Igkv12-44 (Immunoglobulin kappa variable 12-44) in Mus musculus [A0A140T8M2]

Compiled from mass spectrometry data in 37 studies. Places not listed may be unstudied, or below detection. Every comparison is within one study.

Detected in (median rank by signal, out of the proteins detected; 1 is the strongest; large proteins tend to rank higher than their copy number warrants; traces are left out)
- bloodstream-form parasites (Trypanosoma brucei brucei with Mus musculus) | no. 240 of 5300 (1 study)
- synovial fluid | no. 580 of 2000 (1 study)
- cerebrospinal fluid | no. 660 of 1900 (3 studies, 220 to 680)
- cecal submucosal edema | no. 1100 of 2100 (1 study)
- splenic red pulp macrophages | no. 2100 of 6400 (1 study)
- thoracic aorta | no. 2400 of 7900 (1 study)
- colon | no. 2200 of 5500 (2 studies, 2100 to 2300)
- spleen | no. 2900 of 8300 (3 studies, 2100 to 3100)
- lung | no. 3200 of 7900 (3 studies, 3100 to 5500)
- intestine | no. 3400 of 7800 (2 studies, 2300 to 4400)
- lineage-negative bone marrow cells | no. 2400 of 4000 (1 study)
- heart | no. 3000 of 5900 (5 studies, 1600 to 3700)
- intestinal crypts | no. 2600 of 4100 (1 study)
- stomach | no. 3800 of 7700 (1 study)
- right ventricle | no. 3200 of 4900 (1 study)
- left ventricle | no. 3100 of 4800 (1 study)
- glomerulus | no. 3900 of 7400 (2 studies, 3500 to 4400)
- small intestine epithelium | no. 3300 of 4900 (1 study)
- liver | no. 3800 of 6500 (4 studies, 2100 to 4600)
- adipose tissue | no. 4100 of 6500 (1 study)
- intestinal epithelial cells | no. 4400 of 7300 (1 study)
- embryo | no. 3900 of 5700 (1 study)
- hippocampus | no. 4700 of 6800 (1 study)

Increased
- high-fat diet vs regular chow diet, 6 months — aorta of Ldlr-deficient mice — 5× (n=4)
- 12 days after Trypanosoma brucei brucei infection vs before infection, in control Black mice — blood plasma of C57BL/6 (Black) mice — 6.1× (n=3)
- 12 days after Trypanosoma brucei brucei infection vs before infection, in haptoglobin-knockout mice — blood plasma of haptoglobin-knockout mice — 12× (n=3)
- unilateral ureteral obstruction vs sham operation — kidney of adult mice — quantified only in UUO (n=5)
- bleomycin-induced fibrosis at day 28 vs healthy day 0 — lung tissue of mice — 6.4× (n=4)
- cerulein-induced acute pancreatitis vs sham — pancreas of mice — 2.1× (n=6)
- 4 weeks vs 1 week of age — spleen of C57BL/6J mice — quantified only in 4 weeks (n=10)
- 8 weeks vs 4 weeks of age — spleen of C57BL/6J mice — 2.2× (n=10)
- smooth muscle-specific LRP1 knockout vs wild type — superior mesenteric artery of 14-week-old mice — quantified only in LRP1 knockout (n=4)

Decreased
- wild-type Citrobacter rodentium infection vs uninfected — intestinal epithelial cells isolated from the colon of mice — 2× (n=2)